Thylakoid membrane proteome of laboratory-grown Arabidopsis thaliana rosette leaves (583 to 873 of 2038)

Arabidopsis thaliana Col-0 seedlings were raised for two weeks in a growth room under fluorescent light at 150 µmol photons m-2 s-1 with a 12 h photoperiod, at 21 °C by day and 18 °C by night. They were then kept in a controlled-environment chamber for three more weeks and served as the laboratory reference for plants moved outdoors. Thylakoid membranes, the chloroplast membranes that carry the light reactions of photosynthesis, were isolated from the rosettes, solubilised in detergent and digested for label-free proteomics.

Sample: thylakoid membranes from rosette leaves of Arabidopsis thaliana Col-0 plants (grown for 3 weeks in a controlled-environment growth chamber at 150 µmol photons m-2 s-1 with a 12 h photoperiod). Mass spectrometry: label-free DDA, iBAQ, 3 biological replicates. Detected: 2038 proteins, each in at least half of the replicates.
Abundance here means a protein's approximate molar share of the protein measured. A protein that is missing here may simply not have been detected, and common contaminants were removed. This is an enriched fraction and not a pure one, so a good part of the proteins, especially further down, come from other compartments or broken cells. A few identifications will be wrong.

| gene | protein name | share (ppm) |
| --- | --- | --- |
| FRO1 | NADH dehydrogenase [ubiquinone] iron-sulfur protein 4, mitochondrial | 34 |
| BTR1 | Protein BTR1 | 34 |
| RABG3E | Ras-related protein RABG3e | 34 |
| NMT3 | Phosphoethanolamine N-methyltransferase 3 | 34 |
| PDS | 15-cis-phytoene desaturase, chloroplastic/chromoplastic | 34 |
| CP33C | RNA-binding (RRM/RBD/RNP motifs) family protein | 34 |
| PATL1 | Patellin-1 | 34 |
| MIC10 | MICOS complex subunit MIC10 | 34 |
| At2g36145 | Expressed protein | 34 |
| TIL | Temperature-induced lipocalin-1 | 33 |
| RPN2 | Dolichyl-diphosphooligosaccharide--protein glycosyltransferase subunit 2 | 33 |
| At2g41040 | Uncharacterized methyltransferase At2g41040, chloroplastic | 33 |
| TUBB4 | Tubulin beta-4 chain | 33 |
| ROQH | At4g31530 | 33 |
| MRO11.7 | GPI-anchored adhesin-like protein | 32 |
| At1g68590 | Small ribosomal subunit protein cS23z | 32 |
| At5g08530 | NADH dehydrogenase [ubiquinone] flavoprotein 1, mitochondrial | 32 |
| At5g03900 | Uncharacterized protein At5g03900, chloroplastic | 32 |
| At3g15110 | At3g15110 | 32 |
| At4g02725 | At4g02725 | 32 |
| CYSC1 | Bifunctional L-3-cyanoalanine synthase/cysteine synthase C1, mitochondrial | 32 |
| At3g03920 | Putative H/ACA ribonucleoprotein complex subunit 1-like protein 1 | 32 |
| CJD1 | Protein CHLOROPLAST J-LIKE DOMAIN 1, chloroplastic | 32 |
| At1g79010 | NADH dehydrogenase [ubiquinone] iron-sulfur protein 8-A, mitochondrial | 32 |
| At2g35410 | Putative chloroplast RNA binding protein | 32 |
| VAMP721/VAMP722/VAMP726/… | Vesicle-associated membrane protein 721 | 32 |
| TIC22 | Protein TIC 22, chloroplastic | 31 |
| HBP5 | SOUL heme-binding family protein | 31 |
| At2g21390 | Coatomer subunit alpha-2 | 31 |
| PDH2 | Pyruvate dehydrogenase E1 component subunit beta-1, mitochondrial | 31 |
| CAC3 | Acetyl-coenzyme A carboxylase carboxyl transferase subunit alpha, chloroplastic | 31 |
| IMPA2 | Importin subunit alpha-2 | 31 |
| RHON1 | Rho-N domain-containing protein 1, chloroplastic | 31 |
| TIF3H1 | Eukaryotic translation initiation factor 3 subunit H | 31 |
| RABE1C/RABE1E | Ras-related protein RABE1c | 30 |
| At4g17560 | Large ribosomal subunit protein bL19cz | 30 |
| HCF164 | Thioredoxin-like protein HCF164, chloroplastic | 30 |
| At2g24420 | AT2G24420 protein | 30 |
| LEA14 | Probable desiccation-related protein LEA14 | 30 |
| UBC36 | Ubiquitin-conjugating enzyme E2 36 | 30 |
| PSA2 | Protein PHOTOSYSTEM I ASSEMBLY 2, chloroplastic | 30 |
| ndhF | NAD(P)H-quinone oxidoreductase subunit 5, chloroplastic | 30 |
| RPS10 | Small ribosomal subunit protein uS10c | 30 |
| MJJ3.7 | Signal recognition particle receptor subunit beta | 30 |
| CAC2 | Biotin carboxylase, chloroplastic | 29 |
| PER12 | Peroxidase 12 | 29 |
| VTE6 | Protein VTE6, chloroplastic | 29 |
| FAP1 | Fatty-acid-binding protein 1 | 29 |
| NAD9 | NADH dehydrogenase [ubiquinone] iron-sulfur protein 3 | 29 |
| F11F8_15 | FAD/NAD(P)-binding oxidoreductase family protein | 29 |
| VTE1 | Tocopherol cyclase, chloroplastic | 29 |
| Mge2 | GrpE protein homolog 2, mitochondrial | 29 |
| TSN2 | Ribonuclease TUDOR 2 | 29 |
| CBF5 | H/ACA ribonucleoprotein complex subunit 4 | 29 |
| DJA6 | Chaperone protein dnaJ A6, chloroplastic | 29 |
| At4g24930 | Thylakoid lumenal 17.9 kDa protein, chloroplastic | 29 |
| HXK1 | Hexokinase-1 | 29 |
| PPH1 | Protein phosphatase 2C 57 | 29 |
| PRXIIE | Peroxiredoxin-2E, chloroplastic | 29 |
| KEA3 | K(+) efflux antiporter 3, chloroplastic | 29 |
| MZB10.8 | 8-amino-7-oxononanoate synthase | 29 |
| TOC34 | Translocase of chloroplast 34, chloroplastic | 28 |
| EIF4A3 | Eukaryotic initiation factor 4A-III homolog | 28 |
| TIF3B1 | Eukaryotic translation initiation factor 3 subunit B | 28 |
| ATJ2 | Chaperone protein dnaJ 2 | 28 |
| SUMO1/SUMO2 | Small ubiquitin-related modifier 1 | 28 |
| GRF10 | 14-3-3-like protein GF14 epsilon | 27 |
| ALDH3I1 | Aldehyde dehydrogenase family 3 member I1, chloroplastic | 27 |
| ND2 | NADH-ubiquinone oxidoreductase chain 2 | 27 |
| SEC31B | Protein transport protein SEC31 homolog B | 27 |
| ABC1K1 | Protein ACTIVITY OF BC1 COMPLEX KINASE 1, chloroplastic | 27 |
| TIF3K1 | Eukaryotic translation initiation factor 3 subunit K | 27 |
| WHY3 | Single-stranded DNA-binding protein WHY3, chloroplastic | 27 |
| RPL6A | Large ribosomal subunit protein eL6z | 27 |
| ARF2-A/ARF1/ARF2-B | ADP-ribosylation factor 2-A | 27 |
| ACO4 | 1-aminocyclopropane-1-carboxylate oxidase 4 | 27 |
| At4g24090 | At4g24090 | 27 |
| FZL | Probable transmembrane GTPase FZO-like, chloroplastic | 27 |
| At3g12800 | Peroxisomal 2,4-dienoyl-CoA reductase [(3E)-enoyl-CoA-producing] | 27 |
| EMB3003 | Dihydrolipoyllysine-residue acetyltransferase component 5 of pyruvate dehydrogenase complex, chloroplastic | 27 |
| PATL2 | Patellin-2 | 26 |
| HON4 | Winged-helix DNA-binding transcription factor family protein | 26 |
| RPN10 | 26S proteasome non-ATPase regulatory subunit 4 homolog | 26 |
| HBP1 | At1g17100 | 26 |
| MVA3.2 | GPI inositol-deacylase | 26 |
| ABC1K3 | Protein ACTIVITY OF BC1 COMPLEX KINASE 3, chloroplastic | 26 |
| TIF3A1 | Eukaryotic translation initiation factor 3 subunit A | 26 |
| GRF4 | 14-3-3-like protein GF14 phi | 26 |
| RPS7A | Small ribosomal subunit protein eS7z | 26 |
| SVR3 | Putative elongation factor TypA-like SVR3, chloroplastic | 25 |
| CHLD | Magnesium-chelatase subunit ChlD, chloroplastic | 25 |
| PLR1 | Pyridoxal reductase, chloroplastic | 25 |
| SDH5 | Succinate dehydrogenase subunit 5, mitochondrial | 25 |
| At5g45170 | At5g45170 | 25 |
| At4g20150 | Excitatory amino acid transporter | 25 |
| CYC1-1 | Cytochrome c1 1, heme protein, mitochondrial | 25 |
| AAE15 | Long-chain-fatty-acid--[acyl-carrier-protein] ligase AEE15, chloroplastic | 25 |
| SCAMP3 | Secretory carrier-associated membrane protein 3 | 25 |
| RP1 | Pyruvate, phosphate dikinase regulatory protein 1, chloroplastic | 25 |
| GSL-OH | Probable 2-oxoacid dependent dioxygenase | 25 |
| SR34 | Serine/arginine-rich-splicing factor SR34 | 24 |
| HOL1 | Thiocyanate methyltransferase 1 | 24 |
| HCAR | 7-hydroxymethyl chlorophyll a reductase, chloroplastic | 24 |
| At1g77710 | Ubiquitin-fold modifier 1 | 24 |
| TIF4A-2 | Eukaryotic initiation factor 4A-2 | 24 |
| TUBB5 | Tubulin beta-5 chain | 24 |
| NTF2B | Nuclear transport factor 2B | 24 |
| Y14 | RNA-binding protein Y14 | 24 |
| TOM40-1 | Mitochondrial import receptor subunit TOM40-1 | 24 |
| GRF5 | 14-3-3-like protein GF14 upsilon | 24 |
| BAS1 | 2-Cys peroxiredoxin BAS1, chloroplastic | 24 |
| At2g44920 | Thylakoid lumenal 15 kDa protein 1, chloroplastic | 24 |
| At1g56050 | Obg-like ATPase 1 | 24 |
| At3g28300/At3g28290 | UPF0496 protein At3g28300 | 24 |
| At5g27560 | DUF1995 domain protein, putative (DUF1995) | 24 |
| SRRP1 | AT3g23700/MYM9_3 | 23 |
| STR4A | Rhodanese-like domain-containing protein 4A, chloroplastic | 23 |
| At3g13930 | Dihydrolipoyllysine-residue acetyltransferase component 2 of pyruvate dehydrogenase complex, mitochondrial | 23 |
| SKP1A/SKP1B | SKP1-like protein 1A | 23 |
| FTSZ1 | Cell division protein FtsZ homolog 1, chloroplastic | 23 |
| RPL38A | Large ribosomal subunit protein eL38z/eL38y | 23 |
| RE | Protein RETICULATA, chloroplastic | 23 |
| GRXS14 | Monothiol glutaredoxin-S14, chloroplastic | 23 |
| NAP1;1 | Nucleosome assembly protein 1;1 | 23 |
| HSP70-15/HSP70-14 | Heat shock 70 kDa protein 15 | 22 |
| F21O3.19 | 2Fe-2S ferredoxin-like superfamily protein | 22 |
| AHA2/AHA1 | ATPase 2, plasma membrane-type | 22 |
| TIF3F1 | Eukaryotic translation initiation factor 3 subunit F | 22 |
| RABB1C | Ras-related protein RABB1c | 22 |
| TGD2 | Protein TRIGALACTOSYLDIACYLGLYCEROL 2, chloroplastic | 22 |
| GRF7 | 14-3-3-like protein GF14 nu | 22 |
| TATA | Sec-independent protein translocase protein TATA, chloroplastic | 22 |
| MKK2/MKK1 | Mitogen-activated protein kinase kinase 2 | 22 |
| At4g02580 | NADH dehydrogenase [ubiquinone] flavoprotein 2, mitochondrial | 22 |
| SPPA | Serine protease SPPA, chloroplastic | 22 |
| MAH20.10 | Ribosomal RNA small subunit methyltransferase J | 22 |
| RH56/RH15 | DEAD-box ATP-dependent RNA helicase 56 | 21 |
| MSBP2 | Membrane steroid-binding protein 2 | 21 |
| At2g20420 | Succinate--CoA ligase [ADP-forming] subunit beta, mitochondrial | 21 |
| CRR42 | Protein CHLORORESPIRATORY REDUCTION 42, chloroplastic | 21 |
| At1g71480 | Nuclear transport factor 2 (NTF2) family protein | 21 |
| AP22.96 | Alpha/beta-Hydrolases superfamily protein | 21 |
| At1g62780 | Dimethylallyl, adenosine tRNA methylthiotransferase | 21 |
| GET3B | ATPase GET3B | 21 |
| At5g16010 | 3-oxo-5-alpha-steroid 4-dehydrogenase family protein | 21 |
| BGLU18 | Beta-D-glucopyranosyl abscisate beta-glucosidase | 21 |
| SS1 | Starch synthase 1, chloroplastic/amyloplastic | 21 |
| P5CSA | Delta-1-pyrroline-5-carboxylate synthase A | 21 |
| MSR4 | Peptide methionine sulfoxide reductase A4, chloroplastic | 21 |
| DJA7 | Molecular chaperone Hsp40/DnaJ family protein | 21 |
| At5g42570 | Endoplasmic reticulum transmembrane protein | 20 |
| GRF6 | 14-3-3-like protein G-BOX factor 14 lambda | 20 |
| At1g51650 | ATP synthase subunit epsilon, mitochondrial | 20 |
| JAL23 | Jacalin-related lectin 23 | 20 |
| At5g39410 | Probable mitochondrial saccharopine dehydrogenase-like oxidoreductase At5g39410 | 20 |
| PPD4 | PsbP domain-containing protein 4, chloroplastic | 20 |
| RPL27AC/RPL27AB | Large ribosomal subunit protein uL15x | 20 |
| At5g44320 | Eukaryotic translation initiation factor 3 subunit D | 20 |
| VHA-a3 | V-type proton ATPase subunit a3 | 20 |
| VHA-C | V-type proton ATPase subunit C | 20 |
| RPS11C | Small ribosomal subunit protein uS17x | 20 |
| At1g49975 | At1g49975 | 20 |
| LTA2 | Dihydrolipoyllysine-residue acetyltransferase component 4 of pyruvate dehydrogenase complex, chloroplastic | 20 |
| LTP1 | Non-specific lipid-transfer protein 1 | 20 |
| CURT1D | Protein CURVATURE THYLAKOID 1D, chloroplastic | 20 |
| HSP90-5 | Heat shock protein 90-5, chloroplastic | 20 |
| GPX1 | Phospholipid hydroperoxide glutathione peroxidase 1, chloroplastic | 20 |
| RPS27AC/RPS27AB/RPS27AA/… | Ubiquitin-ribosomal protein eS31x fusion protein | 20 |
| FKBP19 | Peptidyl-prolyl cis-trans isomerase FKBP19, chloroplastic | 20 |
| TOC33 | Translocase of chloroplast 33, chloroplastic | 19 |
| CHLH | Magnesium-chelatase subunit ChlH, chloroplastic | 19 |
| At1g01800 | AT1G01800 protein | 19 |
| GYRA | DNA gyrase subunit A, chloroplastic/mitochondrial | 19 |
| CPN10 | 10 kDa chaperonin, mitochondrial | 19 |
| RCE1 | NEDD8-conjugating enzyme Ubc12 | 19 |
| PAB2 | Polyadenylate-binding protein 2 | 19 |
| PGDH1 | D-3-phosphoglycerate dehydrogenase 1, chloroplastic | 19 |
| NDPK3 | Nucleoside diphosphate kinase III, chloroplastic/mitochondrial | 19 |
| At1g78915 | At1g78915 | 19 |
| At3g01060 | Lysine-tRNA ligase | 19 |
| ERD7 | Protein EARLY-RESPONSIVE TO DEHYDRATION 7, chloroplastic | 19 |
| ATS3A | Embryo-specific protein ATS3A | 19 |
| CLPB3 | Chaperone protein ClpB3, chloroplastic | 19 |
| GSTL3 | Glutathione S-transferase L3 | 19 |
| At4g18810 | At4g18810 | 19 |
| PICC | Early endosome antigen | 19 |
| TIF3D1 | Eukaryotic translation initiation factor 3 subunit D | 19 |
| MAM1 | Methylthioalkylmalate synthase 1, chloroplastic | 19 |
| MMI9.18 | Plant invertase/pectin methylesterase inhibitor superfamily protein | 19 |
| FAX1 | Protein FATTY ACID EXPORT 1, chloroplastic | 18 |
| BCA2 | Beta carbonic anhydrase 2, chloroplastic | 18 |
| UBA1 | Ubiquitin-activating enzyme E1 1 | 18 |
| DHS2 | Phospho-2-dehydro-3-deoxyheptonate aldolase 2, chloroplastic | 18 |
| SAMC1 | S-adenosylmethionine carrier 1, chloroplastic/mitochondrial | 18 |
| At2g45060 | Alanine-tRNA ligase | 18 |
| ADF3 | Actin-depolymerizing factor 3 | 18 |
| ABCF4 | ABC transporter F family member 4 | 18 |
| IGPS | Indole-3-glycerol phosphate synthase, chloroplastic | 18 |
| PP2AA1 | Serine/threonine-protein phosphatase 2A 65 kDa regulatory subunit A alpha isoform | 18 |
| PHB6 | Prohibitin-6, mitochondrial | 18 |
| CYP83A1 | Cytochrome P450 83A1 | 18 |
| CP29A | 29 kDa ribonucleoprotein, chloroplastic | 18 |
| CLSC5 | Probable methyltransferase At1g29790 | 18 |
| GEBPL | GLABROUS1 enhancer-binding protein-like | 18 |
| At3g62530 | ARM repeat superfamily protein | 18 |
| At3g51140 | DnaJ (DUF3353) | 18 |
| UMK3 | UMP-CMP kinase 3 | 17 |
| PDIL2-1 | Protein disulfide-isomerase like 2-1 | 17 |
| PIP2-7 | Aquaporin PIP2-7 | 17 |
| PLDALPHA1 | Phospholipase D alpha 1 | 17 |
| At5g16150 | Plastidic glucose transporter 4 | 17 |
| GSTF8 | Glutathione S-transferase F8, chloroplastic | 17 |
| CLPP4 | ATP-dependent Clp protease proteolytic subunit 4, chloroplastic | 17 |
| At1g24360 | 3-oxoacyl-[acyl-carrier-protein] reductase, chloroplastic | 17 |
| DRP1A | Phragmoplastin DRP1A | 17 |
| At5g55070 | Dihydrolipoyllysine-residue succinyltransferase component of 2-oxoglutarate dehydrogenase complex 1, mitochondrial | 17 |
| VHA-H | V-type proton ATPase subunit H | 17 |
| NOP56 | Nucleolar protein 56 | 17 |
| SMD1A/SMD1B | Small nuclear ribonucleoprotein SmD1a | 17 |
| RPL13AB | Large ribosomal subunit protein uL13y | 17 |
| GLUTRBP | Glutamyl-tRNA reductase-binding protein, chloroplastic | 17 |
| ABCC2 | ABC transporter D family member 2, chloroplastic | 17 |
| PPI1 | Proton pump-interactor 1 | 17 |
| NOP5-2 | Probable nucleolar protein 5-2 | 17 |
| PLSP1 | Chloroplast processing peptidase | 17 |
| ALY2 | THO complex subunit 4B | 17 |
| LACS4 | Long chain acyl-CoA synthetase 4 | 17 |
| TOM5 | Mitochondrial import receptor subunit TOM5 homolog | 17 |
| CYP73A5 | Trans-cinnamate 4-monooxygenase | 17 |
| SCL30A | Serine/arginine-rich SC35-like splicing factor SCL30A | 17 |
| PPC3-1.2 | Probable protein phosphatase 2C 20 | 16 |
| CGLD27 | Protein CONSERVED IN THE GREEN LINEAGE AND DIATOMS 27, chloroplastic | 16 |
| MRF3 | MA3 DOMAIN-CONTAINING TRANSLATION REGULATORY FACTOR 3 | 16 |
| At2g43780 | At2g43780/F18O19.11 | 16 |
| CP33 | RNA-binding protein CP33, chloroplastic | 16 |
| CLD1 | Alpha/beta-Hydrolases superfamily protein | 16 |
| At1g78140 | Uncharacterized methyltransferase At1g78140, chloroplastic | 16 |
| RPL31B/RPL31A/RPL31C | Large ribosomal subunit protein eL31y | 16 |
| SRK2A/SRK2B | Serine/threonine-protein kinase SRK2A | 16 |
| SDH7A | Succinate dehydrogenase subunit 7A, mitochondrial | 16 |
| VDAC4 | Mitochondrial outer membrane protein porin 4 | 16 |
| GLO2 | Glycolate oxidase 2 | 16 |
| At1g73110 | Ribulose bisphosphate carboxylase/oxygenase activase, chloroplastic | 16 |
| KEA1 | K(+) efflux antiporter 1, chloroplastic | 16 |
| NMT2 | Phosphoethanolamine N-methyltransferase 2 | 16 |
| MRS2-11 | Magnesium transporter MRS2-11, chloroplastic | 16 |
| CPFTSY | Cell division protein FtsY homolog, chloroplastic | 16 |
| RNJ | Ribonuclease J | 16 |
| At5g20160 | AT5g20160/F5O24_50 | 16 |
| NUDT19 | Nudix hydrolase 19, chloroplastic | 16 |
| SCL30 | Serine/arginine-rich SC35-like splicing factor SCL30 | 16 |
| CYP97C1 | Carotene epsilon-monooxygenase, chloroplastic | 16 |
| YchF1 | Obg-like ATPase 1 | 15 |
| CAT2 | Catalase-2 | 15 |
| At2g10940 | At2g10940/F15K19.1 | 15 |
| HDT3 | Histone deacetylase HDT3 | 15 |
| At5g02940 | Putative ion channel POLLUX-like 1 | 15 |
| T12H20.10 | Phosphoenolpyruvate carboxylase family protein | 15 |
| At3g20820 | Leucine-rich repeat (LRR) family protein | 15 |
| DRP2B | Dynamin-2B | 15 |
| BAG7 | BAG family molecular chaperone regulator 7 | 15 |
| EIF6-2 | Eukaryotic translation initiation factor 6-2 | 15 |
| IQD28 | Protein IQ-DOMAIN 28 | 15 |
| TOM20-2 | Mitochondrial import receptor subunit TOM20-2 | 15 |
| CPK3 | Calcium-dependent protein kinase 3 | 15 |
| SPDSYN1 | Spermidine synthase 1 | 15 |
| TIC20-II | Protein TIC 20-II, chloroplastic | 15 |
| At5g27390 | Tagatose-6-phosphate ketose/aldose isomerase, putative (Mog1/PsbP/DUF1795-like photosystem II reaction center PsbP family protein) | 15 |
| At1g06690 | Uncharacterized oxidoreductase At1g06690, chloroplastic | 15 |
| LOG8 | Cytokinin riboside 5'-monophosphate phosphoribohydrolase LOG8 | 15 |
| At1g22410 | Phospho-2-dehydro-3-deoxyheptonate aldolase | 15 |
| GWD1 | Alpha-glucan water dikinase 1, chloroplastic | 15 |
| PRXIIF | Peroxiredoxin-2F, mitochondrial | 15 |
| At4g10000 | Thioredoxin family protein | 15 |
| FTSH11 | ATP-dependent zinc metalloprotease FTSH 11, chloroplastic/mitochondrial | 15 |
| F15H11.2 | At1g70770 | 14 |
| CYTB5-D | Cytochrome B5 isoform D | 14 |
| SMT2 | 24-methylenesterol C-methyltransferase 2 | 14 |
| CYP28 | Peptidyl-prolyl cis-trans isomerase CYP28, chloroplastic | 14 |
| CCD1 | Carotenoid 9,10(9',10')-cleavage dioxygenase 1 | 14 |
| RGGC | RGG repeats nuclear RNA binding protein C | 14 |
| MQD19.19 | Aluminum induced protein with YGL and LRDR motifs | 14 |
| TIF3I1 | Eukaryotic translation initiation factor 3 subunit I | 14 |
| NTF2A | Nuclear transport factor 2A | 14 |
| SAFE1 | Rubisco methyltransferase family protein | 14 |
| SC35 | Serine/arginine-rich splicing factor SC35 | 14 |
| At3g08740 | Elongation factor P (EF-P) family protein | 14 |
| RH37 | DEAD-box ATP-dependent RNA helicase 37 | 14 |
| PTAC14 | Protein PLASTID TRANSCRIPTIONALLY ACTIVE 14 | 14 |
| RBG8 | Glycine-rich RNA-binding protein 8 | 14 |
| MIRO1 | Mitochondrial Rho GTPase 1 | 14 |